CTHT_0072540 – Pre-mRNA-processing factor 19 in Chaetomium thermophilum [G0SFY0]

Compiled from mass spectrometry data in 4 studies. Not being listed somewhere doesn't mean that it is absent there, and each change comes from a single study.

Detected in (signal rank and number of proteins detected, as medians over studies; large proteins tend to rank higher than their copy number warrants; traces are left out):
• cultured cells  no. 910 of 5000 (1 study)
• mycelium  no. 960 of 3700 (1 study)

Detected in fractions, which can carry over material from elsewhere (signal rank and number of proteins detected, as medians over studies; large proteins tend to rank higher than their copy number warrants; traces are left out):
• cultured cells, high-molecular-weight SEC fractions  no. 270 of 3000 (1 study)

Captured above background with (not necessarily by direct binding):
• SND3-TwinStrep/CCDC47-FLAG pull-down vs wild-type control pull-down, both in the ribosome-pellet fraction, in ribosome-pellet fraction of anti-FLAG pull-downs from Chaetomium thermophilum membranes: quantified only in SND3/CCDC47 pellet (n=4)